Rhodotorula toruloides RHTO_06171 (Tyrosine--tRNA ligase)

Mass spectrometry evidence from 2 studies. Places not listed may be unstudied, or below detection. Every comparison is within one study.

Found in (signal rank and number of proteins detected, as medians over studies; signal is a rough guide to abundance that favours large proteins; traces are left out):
• cultured cells: no. 1100 of 2600 (2 studies, 760 to 1400)

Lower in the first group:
• 120 h stationary phase vs 48 h exponential phase — Rhodotorula toruloides cells grown on xylose in batch bioreactors — 2.4× (n=3)
• 168 h late stationary phase vs 48 h exponential phase — Rhodotorula toruloides cells grown on xylose in batch bioreactors — 2.3× (n=3)